Streptococcus pneumoniae gpsB (Cell cycle protein GpsB)

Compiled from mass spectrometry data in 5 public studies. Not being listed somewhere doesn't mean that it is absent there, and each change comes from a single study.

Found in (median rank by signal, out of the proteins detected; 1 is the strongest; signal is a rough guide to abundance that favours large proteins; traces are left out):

- cultured cells: rank 370 of 1100 (3 studies, 230 to 370)

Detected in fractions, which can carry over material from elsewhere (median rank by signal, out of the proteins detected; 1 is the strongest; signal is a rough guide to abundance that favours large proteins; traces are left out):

- cultured cells, extracellular vesicles: rank 130 of 660 (1 study)

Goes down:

- Streptococcus pneumoniae strain BHN418 cultured to exponential phase | in vivo-mimicking metal medium (IVM-CDM) vs standard CDM | 1.6x (n=3)

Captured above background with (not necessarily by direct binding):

- anti-FLAG pull-downs from formaldehyde-crosslinked Streptococcus pneumoniae D39 cells grown in BHI medium | GpsB-FLAG pull-down vs untagged wild-type mock pull-down | 1400x (n=3)